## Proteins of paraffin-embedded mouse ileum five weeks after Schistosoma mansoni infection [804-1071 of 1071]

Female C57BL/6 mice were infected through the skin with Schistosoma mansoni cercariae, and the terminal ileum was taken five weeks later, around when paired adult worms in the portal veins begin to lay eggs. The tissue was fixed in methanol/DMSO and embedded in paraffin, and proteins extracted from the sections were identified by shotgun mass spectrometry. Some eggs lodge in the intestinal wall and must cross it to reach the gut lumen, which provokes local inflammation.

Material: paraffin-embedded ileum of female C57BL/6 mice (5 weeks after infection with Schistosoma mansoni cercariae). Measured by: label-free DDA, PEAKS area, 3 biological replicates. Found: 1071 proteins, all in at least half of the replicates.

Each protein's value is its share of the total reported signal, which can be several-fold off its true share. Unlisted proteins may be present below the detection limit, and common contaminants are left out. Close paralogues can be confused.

| symbol | accession | amount (ppm) | detected in |
| --- | --- | --- | --- |
| Pck2 | A0A2I3BQL9 | 41 | 3/3 |
| Hsd17b10 | Q99N15 | 40 | 3/3 |
| Stt3b | A0A0R4J0D3 | 40 | 3/3 |
| Capn1 | O35350 | 40 | 3/3 |
| Plb1 | Q3TTY0 | 40 | 2/3 |
| Khdrbs1 | Q60749 | 40 | 3/3 |
| Acox1 | Q9R0H0 | 40 | 3/3 |
| C3 | P01027 | 40 | 3/3 |
| Mogat2 | Q80W94 | 39 | 3/3 |
| Serpina1b | P22599 | 38 | 3/3 |
| Ctsb | P10605 | 38 | 3/3 |
| Qars1 | D3Z158 | 38 | 3/3 |
| Galm | Q8K157 | 38 | 3/3 |
| Surf4 | Q64310 | 37 | 3/3 |
| Cdhr2 | E9Q7P9 | 37 | 3/3 |
| Sec22b | E9Q6R3 | 37 | 2/3 |
| Uggt1 | Q6P5E4 | 37 | 3/3 |
| Gss | P51855 | 37 | 3/3 |
| Impa1 | Q924B0 | 37 | 2/3 |
| Clca4b | Q3UW98 | 37 | 3/3 |
| Fdps | Q920E5 | 36 | 3/3 |
| Eif3b | Q8JZQ9 | 36 | 3/3 |
| Eif3i | Q9QZD9 | 36 | 3/3 |
| Trim28 | Q62318 | 36 | 2/3 |
| Marcks | P26645 | 36 | 3/3 |
| Cast | Q8CE80 | 35 | 2/3 |
| Gpx3 | P46412 | 35 | 3/3 |
| Cnpy2 | A0A1W2P729 | 35 | 3/3 |
| Reg3g | O09049 | 35 | 2/3 |
| Ddx1 | Q91VR5 | 35 | 3/3 |
| Aprt | P08030 | 34 | 3/3 |
| Gnb2 | D3YZX3 | 34 | 2/3 |
| Ehhadh | Q9DBM2 | 34 | 3/3 |
| Ehd1 | Q9WVK4 | 34 | 3/3 |
| Lgmn | O89017 | 34 | 2/3 |
| Eif4a3l2 | A0A0N4SVP8 | 34 | 3/3 |
| Usp5 | Q3U4W8 | 34 | 3/3 |
| Mep1a | P28825 | 33 | 3/3 |
| Rtcb | Q99LF4 | 33 | 3/3 |
| Farsb | Q9WUA2 | 33 | 3/3 |
| Pura | P42669 | 33 | 2/3 |
| Tspan8 | Q8R3G9 | 33 | 2/3 |
| Yars1 | Q91WQ3 | 33 | 3/3 |
| Casp7 | P97864 | 33 | 2/3 |
| Dbi | P31786 | 33 | 3/3 |
| Mgst1 | E9QJW0 | 33 | 2/3 |
| Ca2 | P00920 | 33 | 3/3 |
| St13 | F8WJK8 | 33 | 3/3 |
| Aimp2 | Q8R3V2 | 32 | 3/3 |
| Psmc6 | P62334 | 32 | 3/3 |
| Gpx1 | P11352 | 32 | 3/3 |
| Eif3h | Q91WK2 | 32 | 3/3 |
| Dync1i2 | A2BFF8 | 32 | 2/3 |
| Farsa | E9PWY9 | 31 | 3/3 |
| Spr | G3UXX3 | 31 | 2/3 |
| Mtrex | Q9CZU3 | 31 | 2/3 |
| Tm9sf3 | A0A498WGK6 | 31 | 3/3 |
| Fmo5 | P97872 | 30 | 2/3 |
| Atp2b4 | F7AAP4 | 30 | 3/3 |
| Hint2 | Q9D0S9 | 30 | 3/3 |
| Psmc3 | O88685 | 30 | 2/3 |
| Snrpd2 | P62317 | 30 | 2/3 |
| Septin9 | Q80UG5 | 29 | 2/3 |
| Ipo5 | Q8BKC5 | 29 | 3/3 |
| Ndufb7 | Q9CR61 | 29 | 3/3 |
| Stat1 | Q99K94 | 29 | 3/3 |
| Pak2 | Q8CIN4 | 29 | 3/3 |
| Ostf1 | A0A494BA97 | 29 | 2/3 |
| Col12a1 | E9PX70 | 29 | 3/3 |
| Psmc2 | P46471 | 28 | 3/3 |
| Pafah1b2 | A0A1L1SVK0 | 28 | 3/3 |
| Ndufa6 | Q9CQZ5 | 28 | 2/3 |
| Ces2c | Q91WG0 | 28 | 2/3 |
| Snrnp70 | Q62376 | 28 | 3/3 |
| Gna11 | P21278 | 28 | 2/3 |
| Dera | A0A0N4SUV7 | 27 | 3/3 |
| Gatd3 | Q9D172 | 27 | 2/3 |
| Nucb2 | P81117 | 27 | 3/3 |
| Ptrh2 | Q8R2Y8 | 27 | 3/3 |
| Xpo1 | Q6P5F9 | 26 | 3/3 |
| Tfrc | Q62351 | 26 | 2/3 |
| Trap1 | Q9CQN1 | 26 | 3/3 |
| Sorbs1 | E9QNA7 | 26 | 3/3 |
| Alyref | O08583 | 26 | 2/3 |
| Csnk2a1 | Q60737 | 26 | 3/3 |
| Blvrb | Q923D2 | 26 | 3/3 |
| Eps8l2 | Q99K30 | 26 | 3/3 |
| Dnaja2 | Q9QYJ0 | 25 | 2/3 |
| Gm20441 | G3UYJ7 | 25 | 3/3 |
| Lamb2 | Q61292 | 25 | 2/3 |
| Ces2a | Q8QZR3 | 25 | 2/3 |
| Alpi | F8VPQ6 | 25 | 2/3 |
| Srm | Q64674 | 25 | 3/3 |
| Aldoa | P05064 | 25 | 2/3 |
| Abhd14b | A0A087WP24 | 25 | 2/3 |
| Cyrib | Q921M7 | 25 | 3/3 |
| Hm13 | Q9D8V0 | 25 | 3/3 |
| S100a9 | P31725 | 25 | 2/3 |
| Sars1 | A2AFS0 | 25 | 3/3 |
| Eif4g1 | A0A0J9YUS5 | 25 | 3/3 |
| Txnl1 | A0A494B955 | 25 | 2/3 |
| Mydgf | Q9CPT4 | 24 | 3/3 |
| Pgm1 | Q9D0F9 | 24 | 2/3 |
| Sf3b1 | Q99NB9 | 24 | 3/3 |
| Arhgdib | Q61599 | 24 | 2/3 |
| Rbm39 | F7AA45 | 24 | 3/3 |
| Pdxdc1 | Q99K01 | 24 | 2/3 |
| Ahcyl2 | Q68FL4 | 24 | 2/3 |
| mt-Co3 | P00416 | 24 | 2/3 |
| Slc25a10 | Q9QZD8 | 23 | 2/3 |
| Hprt1 | P00493 | 23 | 3/3 |
| Lama5 | Q61001 | 23 | 3/3 |
| Lima1 | Q9ERG0 | 23 | 2/3 |
| Gbp2 | Q9Z0E6 | 22 | 2/3 |
| Arpc3 | H7BWZ3 | 22 | 3/3 |
| Asl | Q91YI0 | 22 | 3/3 |
| Uso1 | Q9Z1Z0 | 22 | 2/3 |
| Acadl | A0A0R4J083 | 22 | 3/3 |
| Cpt2 | P52825 | 22 | 2/3 |
| Mapk3 | Q63844 | 22 | 2/3 |
| Slc25a12 | Q8BH59 | 22 | 3/3 |
| Lmnb2 | P21619 | 21 | 3/3 |
| Nme1 | P15532 | 21 | 2/3 |
| Apob | E9Q1Y3 | 21 | 3/3 |
| Tjp1 | B9EHJ3 | 21 | 3/3 |
| Dbnl | Q62418 | 21 | 3/3 |
| Nedd4 | P46935 | 21 | 3/3 |
| Aldh6a1 | Q9EQ20 | 21 | 2/3 |
| Ddx21 | Q9JIK5 | 21 | 3/3 |
| Cryl1 | Q99KP3 | 21 | 2/3 |
| Psmc4 | P54775 | 21 | 2/3 |
| Psmb3 | Q9R1P1 | 20 | 2/3 |
| Sarnp | A0A1W2P7G2 | 20 | 2/3 |
| Oxsr1 | Q6P9R2 | 20 | 3/3 |
| Pdcd6 | P12815 | 20 | 2/3 |
| Ndufs7 | Q9DC70 | 20 | 2/3 |
| Rab6a | P35279 | 20 | 2/3 |
| Cmas | Q99KK2 | 19 | 3/3 |
| Rbm47 | Q91WT8 | 18 | 3/3 |
| Twf1 | Q91YR1 | 18 | 2/3 |
| Nap1l1 | Q3TF41 | 18 | 3/3 |
| Aldh3a2 | B1ATI0 | 18 | 3/3 |
| Srsf6 | Q3TWW8 | 18 | 2/3 |
| Hexb | P20060 | 18 | 2/3 |
| Mat2a | Q3THS6 | 18 | 3/3 |
| Nmt1 | O70310 | 17 | 2/3 |
| Psmd7 | P26516 | 17 | 3/3 |
| Map4 | P27546 | 17 | 3/3 |
| Ugdh | O70475 | 17 | 2/3 |
| Ppp3cb | E9Q6P2 | 17 | 2/3 |
| Lad1 | P57016 | 17 | 2/3 |
| Impdh2 | P24547 | 16 | 3/3 |
| Gsdme | D3YYP5 | 16 | 2/3 |
| Isoc1 | A0A494B952 | 16 | 2/3 |
| Atp6v1e1 | P50518 | 16 | 3/3 |
| U2af2 | Q80XR5 | 16 | 3/3 |
| Ap1b1 | Q5SVG5 | 16 | 3/3 |
| Ftl1 | Q9CPX4 | 16 | 3/3 |
| Ppp1ca | P62137 | 16 | 3/3 |
| Snrpd1 | P62315 | 16 | 2/3 |
| Abat | P61922 | 16 | 2/3 |
| Etf1 | Q8BWY3 | 15 | 2/3 |
| Eif3f | Q9DCH4 | 15 | 3/3 |
| Basp1 | Q91XV3 | 15 | 2/3 |
| Cd2ap | Q9JLQ0 | 15 | 3/3 |
| Add1 | E9Q1K3 | 15 | 2/3 |
| Ddx17 | Q501J6 | 15 | 2/3 |
| Dpp3 | Q99KK7 | 15 | 3/3 |
| Capn2 | O08529 | 15 | 3/3 |
| Tmod3 | Q9JHJ0 | 15 | 2/3 |
| Gc | P21614 | 14 | 2/3 |
| Kng1 | O08677 | 14 | 2/3 |
| Bzw1 | Q9CQC6 | 14 | 2/3 |
| Sf3b2 | Q3UJB0 | 14 | 3/3 |
| FAM120A | Q6A0A9 | 14 | 2/3 |
| Pfdn2 | O70591 | 13 | 3/3 |
| Ube2i | A0AAA9WUU2 | 13 | 2/3 |
| Sorbs2 | Z4YJR7 | 13 | 2/3 |
| Add3 | A0A494B9K4 | 13 | 3/3 |
| Psmb5 | O55234 | 13 | 2/3 |
| Itih4 | A0A2K6EDJ7 | 13 | 3/3 |
| Gsdmd | Q9D8T2 | 12 | 3/3 |
| Itgb4 | A2A864 | 12 | 3/3 |
| Pdcd5 | P56812 | 12 | 3/3 |
| Srp72 | E9Q740 | 12 | 2/3 |
| Orm1 | Q60590 | 12 | 2/3 |
| Emilin1 | Q99K41 | 12 | 3/3 |
| Arg2 | O08691 | 12 | 2/3 |
| Ddx6 | P54823 | 12 | 2/3 |
| Atp2b1 | G5E829 | 12 | 2/3 |
| Ceacam1 | Q3LFS9 | 12 | 2/3 |
| Numa1 | E9Q7G0 | 12 | 2/3 |
| Eif3j1 | Q3UGC7 | 11 | 2/3 |
| Anp32b | Q9EST5 | 11 | 2/3 |
| Eif4g2 | F7CBP1 | 11 | 2/3 |
| Actbl2 | Q8BFZ3 | 11 | 2/3 |
| Kras | P32883 | 11 | 2/3 |
| Tmed7 | E9Q7G1 | 11 | 3/3 |
| Dnaja1 | P63037 | 11 | 2/3 |
| Top1 | Q04750 | 11 | 2/3 |
| Nomo1 | Q6GQT9 | 10 | 2/3 |
| Ctsd | F8WIR1 | 10 | 2/3 |
| Kif5b | Q61768 | 10 | 2/3 |
| Cp | G3X9T8 | 10 | 2/3 |
| Dkc1 | Q9ESX5 | 10 | 2/3 |
| Col6a5 | A6H584 | 10 | 2/3 |
| Defa42 | D3YX03 | 10 | 2/3 |
| B4galnt1 | Q09200 | 10 | 3/3 |
| Dhrs7b | Z4YKT6 | 9.8 | 3/3 |
| Parp1 | Q921K2 | 9.7 | 3/3 |
| Clic5 | Q8BXK9 | 9.2 | 2/3 |
| Ruvbl1 | P60122 | 9.2 | 3/3 |
| Tecr | Q9CY27 | 8.9 | 3/3 |
| Eif5 | A0A1Y7VKT5 | 8.7 | 3/3 |
| Letm1 | Q9Z2I0 | 8.6 | 3/3 |
| Psmd6 | Q99JI4 | 8.6 | 2/3 |
| Ap2a2 | P17427 | 8.5 | 2/3 |
| Mpp1 | A2AN84 | 8.5 | 2/3 |
| Pycr3 | Q9DCC4 | 8.4 | 2/3 |
| Snx5 | Q9D8U8 | 8.4 | 2/3 |
| Tmt1a | A0A2R8VK72 | 8.4 | 2/3 |
| Ap1g1 | P22892 | 8.3 | 2/3 |
| Api5 | O35841 | 8.3 | 2/3 |
| Lpcat3 | Q91V01 | 8.1 | 3/3 |
| Fga | E9PV24 | 8.1 | 3/3 |
| Anxa3 | O35639 | 8 | 3/3 |
| Srsf4 | Q542V3 | 8 | 2/3 |
| H2-K1 | A0A494BAT0 | 7.9 | 2/3 |
| Rad23b | P54728 | 7.6 | 2/3 |
| Cpne1 | Q8C166 | 7.4 | 2/3 |
| Ugt1a1 | Q63886 | 7.2 | 3/3 |
| Asah1 | Q9WV54 | 7.2 | 2/3 |
| Ptpn6 | P29351 | 7.1 | 2/3 |
| Ptbp3 | G3UZ01 | 7 | 2/3 |
| Mogs | Q80UM7 | 6.9 | 3/3 |
| Sf3b3 | Q921M3 | 6.8 | 2/3 |
| Psme3 | P61290 | 6.4 | 3/3 |
| Snx2 | Q9CWK8 | 6.4 | 2/3 |
| Sfxn1 | Q99JR1 | 6.3 | 3/3 |
| Cygb | Q9CX80 | 6.2 | 3/3 |
| H3c1 | P68433 | 6.1 | 2/3 |
| Rbm14 | Q8C2Q3 | 6 | 2/3 |
| Cyfip1 | A0A0R4J119 | 5.8 | 2/3 |
| Gna13 | P27601 | 5.8 | 3/3 |
| Srp68 | A2AAN2 | 5.6 | 2/3 |
| Snx6 | Q6P8X1 | 5.5 | 2/3 |
| Stim1 | P70302 | 5.3 | 2/3 |
| Nolc1 | A0A286YDA2 | 5.1 | 2/3 |
| Akap12 | A0A668KLV9 | 5.1 | 2/3 |
| Cpt1a | P97742 | 5.1 | 2/3 |
| Grhpr | Q91Z53 | 5.1 | 2/3 |
| Ptpa | P58389 | 5 | 3/3 |
| Vps35 | Q9EQH3 | 4.7 | 2/3 |
| Chd4 | E9QAS4 | 4.6 | 2/3 |
| Eif3m | Q99JX4 | 4.5 | 3/3 |
| Ecpas | Q6PDI5 | 4.4 | 2/3 |
| Gpt | Q8QZR5 | 4.3 | 2/3 |
| Ap2a1 | P17426 | 4.3 | 2/3 |
| Nap1l4 | B7ZNL2 | 3.9 | 2/3 |
| Septin6 | Q9R1T4 | 3.6 | 2/3 |
| Pdzk1 | Q9JIL4 | 3.5 | 2/3 |
| Mt-Cyb | P00158 | 3.5 | 2/3 |
| Nsun2 | H3BKN0 | 3.4 | 2/3 |
| Bzw2 | Q91VK1 | 3.1 | 2/3 |
| Pcnp | Q6P8I4 | 3.1 | 3/3 |
| Nipsnap3b | Q9CQE1 | 3 | 2/3 |
| Mtnd4 | P03911 | 2.9 | 2/3 |
| Pabpc4 | Q91YZ8 | 1.6 | 2/3 |